== VIT, Vitrin in Equus caballus ==

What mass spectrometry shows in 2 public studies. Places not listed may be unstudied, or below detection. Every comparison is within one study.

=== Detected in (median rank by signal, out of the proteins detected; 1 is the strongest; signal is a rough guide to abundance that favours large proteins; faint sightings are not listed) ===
- articular cartilage — rank 31 of 3000 (1 study)
- superficial digital flexor tendon — rank 400 of 4600 (1 study)
- deep digital flexor tendon — rank 400 of 3900 (1 study)
- common digital extensor tendon — rank 800 of 3800 (1 study)

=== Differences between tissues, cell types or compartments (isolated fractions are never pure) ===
- deep digital flexor tendon vs common digital extensor tendon — Equus caballus — 2.3-fold higher (n=19)
- superficial digital flexor tendon vs common digital extensor tendon — Equus caballus — 2.3-fold higher (n=19)